# Klhl30, Kelch-like protein 30, Mus musculus

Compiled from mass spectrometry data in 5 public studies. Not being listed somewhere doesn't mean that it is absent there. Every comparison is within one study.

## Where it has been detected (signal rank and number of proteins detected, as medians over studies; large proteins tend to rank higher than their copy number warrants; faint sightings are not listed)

* C2C12 myotubes	rank 2200 of 5300 (2 studies, 1600 to 2700)
* C2C12 cells	rank 3400 of 6100 (2 studies, 1800 to 4900)

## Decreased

* sorafenib vs DMSO [C2C12 mouse myotubes]: 53-fold (n=3)
* heterozygous Chchd10 mutant knock-in vs wild type [heart tissue of mice]: 1.3-fold (n=4)